## Polar lipid species in human Panc1 pancreatic cancer cells (negative-mode LC-MS)

Parental Panc1 cells, a human pancreatic ductal adenocarcinoma line, were grown in high-glucose medium with fetal calf serum. Their lipids were extracted with methyl tert-butyl ether and profiled by untargeted reversed-phase LC-MS in negative ion mode, which detects mainly phospholipids such as PC, PE, PS, PG and cardiolipin. Amounts were normalised to cellular protein. These cells serve as the gemcitabine-sensitive reference for a drug-resistant derivative line.

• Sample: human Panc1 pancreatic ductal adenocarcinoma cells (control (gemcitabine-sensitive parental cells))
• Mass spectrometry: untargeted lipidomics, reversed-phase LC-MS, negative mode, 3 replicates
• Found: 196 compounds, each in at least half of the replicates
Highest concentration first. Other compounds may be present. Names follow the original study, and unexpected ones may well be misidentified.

name	detected in
PC 16:0_18:1	3/3
PC 18:1_18:1	3/3
PC O-18:1_16:0	3/3
PC 16:0_16:1	3/3
PS 18:0_18:1	3/3
PC 16:1_18:1	3/3
PC 16:0_16:0	3/3
PC 18:0_18:1	3/3
PC O-16:0_16:1	3/3
PE 18:1_18:1	3/3
PE O-16:1_22:6	3/3
PE 18:0_18:1	3/3
PC 14:0_16:0	3/3
PE O-16:1_18:1	3/3
PC O-16:0_14:0	3/3
PC O-18:1_18:1	3/3
PC O-16:0_20:1	3/3
PE 18:0_20:4	3/3
PC 18:1_18:2	3/3
PC O-16:0_16:0	3/3
PS 16:0_18:1	3/3
PC 18:1_20:1	3/3
PE 16:0_18:1	3/3
PC O-16:0_20:4	3/3
PE O-16:1_20:1	3/3
PS 18:0_22:6	3/3
PC O-16:2_18:0	3/3
PC O-18:1_20:4	3/3
PC O-16:0_22:3	3/3
PE O-16:1_22:4	3/3
PC 18:1_20:4	3/3
PE O-16:1_22:3	3/3
PE O-18:2_18:1	3/3
PE O-18:2_22:6	3/3
PE O-18:1_22:6	3/3
PE 16:1_18:1	3/3
PC O-18:0_16:0	3/3
PC O-16:1_16:0	3/3
PC O-16:1_18:1	3/3
PE 18:1_20:4	3/3
PS 18:1_18:1	3/3
PC O-16:0_22:4	3/3
PC O-18:2_18:1	3/3
PC 18:1_20:2	3/3
PC O-16:0_22:2	3/3
PE O-18:1_20:4	3/3
CL 18:1_18:1_18:1_18:1	3/3
PC 16:0_18:0	3/3
PC 16:0_20:4	3/3
PC O-18:1_22:3	3/3
PC 18:1_20:3	3/3
PE 18:1_20:1	3/3
PE O-18:2_20:1	3/3
PC 18:1_22:6	3/3
PE O-18:2_22:3	3/3
PC 16:0_19:1	3/3
PE 18:1_22:6	3/3
PC 16:0_17:1	3/3
PC 14:0_16:1	3/3
PS 18:0_20:4	3/3
PE O-18:2_22:4	3/3
PC 16:1_16:1	3/3
PC O-16:1_16:1	3/3
PC O-16:0_22:1	3/3
PE O-16:1_22:5	3/3
PE O-16:1_24:6	3/3
PG 16:0_18:1	3/3
PE 18:1_20:3	3/3
PE 18:1_18:2	3/3
PC O-18:2_22:4	3/3
PC 16:0_22:6	3/3
PE O-18:2_22:5	3/3
PC O-16:0_24:6	3/3
PE 16:0_16:1	3/3
PC O-16:0_24:3	3/3
PC 18:1_19:1	3/3
PC 18:0_20:4	3/3
PC O-18:1_16:1	3/3
PE O-16:1_22:1	3/3
PC O-22:5_16:0	3/3
PC 18:1_22:3	3/3
PC O-16:0_24:5	3/3
PC O-16:1_14:0	3/3
PC 14:0_14:0	3/3
PC O-16:1_20:1	3/3
PC O-16:1_20:4	3/3
PE 18:1_20:2	3/3
PE 18:0_20:3	3/3
PE 18:0_22:5	3/3
PE O-16:1_16:1	3/3
CL 16:1_18:1_16:1_18:1	3/3
PS 18:0_20:3	3/3
PS O-18:0_18:1	3/3
PC 18:1_22:5	3/3
PC O-18:1_22:4	3/3
PC 18:0_22:6	3/3
PC 16:1_18:2	3/3
PE O-16:1_20:3	3/3
PE O-16:1_20:4	3/3
PC O-18:1_22:1	3/3
PC 18:0_22:5	3/3
PC O-19:1_16:0	3/3
PE O-18:2_22:2	3/3
PE O-18:1_22:3	3/3
PE 18:1_22:3	3/3
PE 18:1_22:1	3/3
PC 20:1_20:1	3/3
PE O-18:2_22:1	3/3
PC 18:1_22:2	3/3
PE 16:0_20:4	3/3
PC 17:0_18:1	3/3
PS 16:1_18:1	3/3
PC O-16:0_20:3	3/3
PC O-18:2_22:3	3/3
PG 18:1_18:1	3/3
PE 18:1_22:4	3/3
PC O-16:1_18:2	3/3
PC O-16:0_20:5	3/3
PC 18:1_22:4	3/3
PC O-24:1_16:0	3/3
PS 18:1_20:1	3/3
PC O-18:2_22:6	3/3
PC O-16:1_22:4	3/3
PE 18:0_22:6	3/3
PS 16:0_16:0	3/3
PS 40:7	3/3
PS 18:1_18:2	3/3
PG 18:1_22:6	3/3
PE 18:1_19:1	3/3
PC 18:1_24:6	3/3
PE O-16:1_20:5	3/3
PE 16:0_16:0	3/3
PE O-18:1_22:5	3/3
PE 18:1_22:2	3/3
PE 18:0_20:1	3/3
PS 16:0_16:1	3/3
PE O-18:1_24:6	3/3
PS 18:1_20:3	3/3
PE O-18:2_24:6	3/3
PC 18:2_18:2	3/3
PC 18:1_24:5	3/3
PE O-18:2_24:5	3/3
PE O-18:2_16:1	3/3
PE 17:1_18:1	3/3
PC O-18:1_24:6	3/3
PE 18:0_22:3	3/3
PE O-16:1_16:0	3/3
PC O-18:1_24:5	3/3
PE 18:1_24:1	3/3
PC O-19:1_18:1	3/3
PC O-20:1_18:1	3/3
PC 38:3	2/3
CL 16:1_16:1_16:1_18:1	3/3
PE O-18:1_16:0	3/3
PC 18:1_24:3	3/3
PC O-18:1_24:3	3/3
PG 18:1_20:2	3/3
PC O-18:0_24:5	3/3
PE O-18:1_24:5	3/3
PC O-16:1_22:1	3/3
PE 16:1_16:1	3/3
PE O-20:1_20:4	3/3
PE O-18:1_22:1	3/3
PC 18:1_24:1	3/3
PC 42:6	3/3
PC 16:1_22:6	3/3
PE O-17:1_22:3	3/3
PC 16:1_20:4	3/3
PC O-16:0_20:0	3/3
PE O-20:1_22:6	3/3
PC O-24:1_18:1	3/3
PC 20:1_22:6	3/3
PE O-17:1_20:4	3/3
PE 18:0_24:5	3/3
PC O-18:1_24:4	3/3
PC 14:0_20:4	3/3
PE 24:0_18:1	3/3
PE 16:1_22:6	3/3
PC O-18:2_22:1	3/3
PC O-18:1_24:2	3/3
PE 16:0_20:3	3/3
PE 18:1_24:2	3/3
PC 18:1_16:2	3/3
PE 18:1_22:0	3/3
PE O-20:1_16:0	3/3
PS 40:6	3/3
PE 14:0_16:0	3/3
PC 36:6	3/3
PE 18:2_18:2	3/3
PG 18:1_18:2	3/3
PE 16:1_18:2	3/3
PC O-18:2_16:1	3/3
PG 14:0_18:1	3/3
PE 14:0_16:1	3/3
PG 18:1_20:3	3/3
PG 18:1_20:4	3/3

Phosphatidylcholines carrying palmitic and oleic chains, such as PC 16:0_18:1 and PC 18:1_18:1, lead the list, as is typical of membranes in cultured cells. Ether-linked PC and PE species are also prominent, many of the PE ones carrying polyunsaturated chains such as 22:6. Neutral lipids like triglycerides and cholesteryl esters are not covered in this ion mode.